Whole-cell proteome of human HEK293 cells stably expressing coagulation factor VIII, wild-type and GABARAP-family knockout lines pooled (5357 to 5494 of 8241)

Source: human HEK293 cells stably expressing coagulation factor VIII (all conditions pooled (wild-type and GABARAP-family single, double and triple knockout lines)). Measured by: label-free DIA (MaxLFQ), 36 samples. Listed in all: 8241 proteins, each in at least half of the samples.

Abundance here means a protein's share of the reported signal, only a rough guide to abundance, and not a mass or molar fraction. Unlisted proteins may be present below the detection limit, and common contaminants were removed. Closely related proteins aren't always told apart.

Rank	Gene	Protein	Abundance (ppm)
5357	HMGA1	High mobility group protein HMG-I/HMG-Y	12
5358	DTX3L	E3 ubiquitin-protein ligase DTX3L	12
5359	CLN5	Bis(monoacylglycero)phosphate synthase CLN5	12
5360	CASC3	Protein CASC3	12
5361	MROH8	Protein MROH8	12
5362	CHST14	Carbohydrate sulfotransferase 14	12
5363	GOLGA4	Golgin subfamily A member 4	12
5364	MALSU1	Mitochondrial assembly of ribosomal large subunit protein 1	12
5365	DSCC1	Sister chromatid cohesion protein DCC1	12
5366	PHLDB1	Pleckstrin homology-like domain family B member 1	12
5367	SCARF2	Scavenger receptor class F member 2	12
5368	IGSF8	Immunoglobulin superfamily member 8	12
5369	CCDC127	Coiled-coil domain-containing protein 127	12
5370	SH3GL3	Endophilin-A3	12
5371	NUF2	Kinetochore protein Nuf2	12
5372	RREB1	Ras-responsive element-binding protein 1	12
5373	EXOG	Nuclease EXOG, mitochondrial	12
5374	ZCCHC4	rRNA N(6)-adenosine-methyltransferase ZCCHC4	12
5375	DAPK1	Death-associated protein kinase 1	12
5376	TIPIN	TIMELESS-interacting protein	12
5377	ZNF770	Zinc finger protein 770	12
5378	WDR91	WD repeat-containing protein 91	12
5379	RALB	Ras-related protein Ral-B	12
5380	MBD4	Methyl-CpG-binding domain protein 4	12
5381	GTPBP8	GTP-binding protein 8	12
5382	RNF141	RING finger protein 141	12
5383	ALDH1L2	Mitochondrial 10-formyltetrahydrofolate dehydrogenase	12
5384	RNF167	E3 ubiquitin-protein ligase RNF167	12
5385	BRMS1	Breast cancer metastasis-suppressor 1	12
5386	SEPTIN10	Septin-10	12
5387	BSCL2	Seipin	12
5388	IQSEC1	IQ motif and SEC7 domain-containing protein 1	12
5389	TNIK	TRAF2 and NCK-interacting protein kinase	12
5390	ZNF281	Zinc finger protein 281	12
5391	MSL1	Male-specific lethal 1 homolog	12
5392	PEX16	Peroxisomal membrane protein PEX16	12
5393	SLC39A14	Metal cation symporter ZIP14	12
5394	TYK2	Non-receptor tyrosine-protein kinase TYK2	12
5395	MTG1	Mitochondrial ribosome-associated GTPase 1	12
5396	RSAD1	Radical S-adenosyl methionine domain-containing protein 1, mitochondrial	12
5397	AEBP2	Zinc finger protein AEBP2	12
5398	HLA-DRB1	HLA class II histocompatibility antigen, DRB1 beta chain	12
5399	LIG4	DNA ligase 4	11
5400	DHX34	Probable ATP-dependent RNA helicase DHX34	11
5401	APC	Adenomatous polyposis coli protein	11
5402	SRSF8	Serine/arginine-rich splicing factor 8	11
5403	GAN	Gigaxonin	11
5404	BIN1	Myc box-dependent-interacting protein 1	11
5405	FAM20B	Glycosaminoglycan xylosylkinase	11
5406	GATA6	Transcription factor GATA-6	11
5407	RILPL1	RILP-like protein 1	11
5408	GALK2	N-acetylgalactosamine kinase	11
5409	PLXNA1	Plexin-A1	11
5410	LPGAT1	Acyl-CoA:lysophosphatidylglycerol acyltransferase 1	11
5411	EML3	Echinoderm microtubule-associated protein-like 3	11
5412	HAUS2	HAUS augmin-like complex subunit 2	11
5413	TDRD3	Tudor domain-containing protein 3	11
5414	RXRA	Retinoic acid receptor RXR-alpha	11
5415	PPP1R18	Phostensin	11
5416	LYSMD3	LysM and putative peptidoglycan-binding domain-containing protein 3	11
5417	ANKRD52	Serine/threonine-protein phosphatase 6 regulatory ankyrin repeat subunit C	11
5418	TSPAN15	Tetraspanin-15	11
5419	MTRF1L	Peptide chain release factor 1-like, mitochondrial	11
5420	TRPS1	Zinc finger transcription factor Trps1	11
5421	ZCRB1	Zinc finger CCHC-type and RNA-binding motif-containing protein 1	11
5422	COMMD1	COMM domain-containing protein 1	11
5423	CTU1	Cytoplasmic tRNA 2-thiolation protein 1	11
5424	IBTK	Inhibitor of Bruton tyrosine kinase	11
5425	ADGRE5	Adhesion G protein-coupled receptor E5	11
5426	PRKD2	Serine/threonine-protein kinase D2	11
5427	FOXK2	Forkhead box protein K2	11
5428	HOMER1	Homer protein homolog 1	11
5429	USP36	Ubiquitin carboxyl-terminal hydrolase 36	11
5430	BRD9	Bromodomain-containing protein 9	11
5431	TMEM126B	Complex I assembly factor TMEM126B, mitochondrial	11
5432	SLC7A11	Cystine/glutamate transporter	11
5433	INO80	Chromatin-remodeling ATPase INO80	11
5434	CROCC	Rootletin	11
5435	KIAA2013	Uncharacterized protein KIAA2013	11
5436	ACTR8	Actin-related protein 8	11
5437	IFT70A	Intraflagellar transport protein 70A	11
5438	YIPF2	Protein YIPF2	11
5439	STK25	Serine/threonine-protein kinase 25	11
5440	USP1	Ubiquitin carboxyl-terminal hydrolase 1	11
5441	MRPL33	Large ribosomal subunit protein bL33m	11
5442	ABHD12	Lysophosphatidylserine lipase ABHD12	11
5443	KAT7	Histone acetyltransferase KAT7	11
5444	KCTD5	BTB/POZ domain-containing protein KCTD5	11
5445	ARHGAP5	Rho GTPase-activating protein 5	11
5446	PCTP	Phosphatidylcholine transfer protein	11
5447	MEIS1	Homeobox protein Meis1	11
5448	FAR2	Fatty acyl-CoA reductase 2	11
5449	ZNF706	Zinc finger protein 706	11
5450	KLHDC3	Kelch domain-containing protein 3	11
5451	EPB41L5	Band 4.1-like protein 5	11
5452	ZBTB40	Zinc finger and BTB domain-containing protein 40	11
5453	SYF2	Pre-mRNA-splicing factor SYF2	11
5454	AP4B1	AP-4 complex subunit beta-1	11
5455	ARL5A	ADP-ribosylation factor-like protein 5A	11
5456	ACAD8	Isobutyryl-CoA dehydrogenase, mitochondrial	11
5457	GAP43	Neuromodulin	11
5458	KDM8	Bifunctional peptidase and arginyl-hydroxylase JMJD5	11
5459	TBC1D22B	TBC1 domain family member 22B	11
5460	DPY30	Protein dpy-30 homolog	11
5461	CLCN3	H(+)/Cl(-) exchange transporter 3	11
5462	VRK2	Serine/threonine-protein kinase VRK2	11
5463	ZYG11B	Protein zyg-11 homolog B	11
5464	GORASP1	Golgi reassembly-stacking protein 1	11
5465	HYCC1	Hyccin	11
5466	INPP5F	Phosphatidylinositide phosphatase SAC2	11
5467	RANBP6	Ran-binding protein 6	11
5468	BICRA	BRD4-interacting chromatin-remodeling complex-associated protein	11
5469	ENPP1	Ectonucleotide pyrophosphatase/phosphodiesterase family member 1	11
5470	ALG13	UDP-N-acetylglucosamine transferase subunit ALG13	11
5471	MIS18A	Protein Mis18-alpha	11
5472	EPHA2	Ephrin type-A receptor 2	11
5473	PRR5	Proline-rich protein 5	11
5474	PYGO2	Pygopus homolog 2	11
5475	RAB3B	Ras-related protein Rab-3B	11
5476	DCAF11	DDB1- and CUL4-associated factor 11	11
5477	STX10	Syntaxin-10	11
5478	WWOX	WW domain-containing oxidoreductase	11
5479	KIAA0930	Uncharacterized protein KIAA0930	11
5480	ZGPAT	Zinc finger CCCH-type with G patch domain-containing protein	11
5481	SLC1A4	Neutral amino acid transporter A	11
5482	FEM1B	Protein fem-1 homolog B	11
5483	GABARAP	Gamma-aminobutyric acid receptor-associated protein	11
5484	SIRT5	NAD-dependent protein deacylase sirtuin-5, mitochondrial	11
5485	DMXL2	DmX-like protein 2	11
5486	B9D1	B9 domain-containing protein 1	11
5487	ZNF410	Zinc finger protein 410	11
5488	TOM1L2	TOM1-like protein 2	11
5489	CERS5	Ceramide synthase 5	11
5490	ACP6	Lysophosphatidic acid phosphatase type 6	11
5491	IFRD1	Interferon-related developmental regulator 1	11
5492	NSD3	Histone-lysine N-methyltransferase NSD3	11
5493	LRRC42	Leucine-rich repeat-containing protein 42	11
5494	C2CD2	C2 domain-containing protein 2	11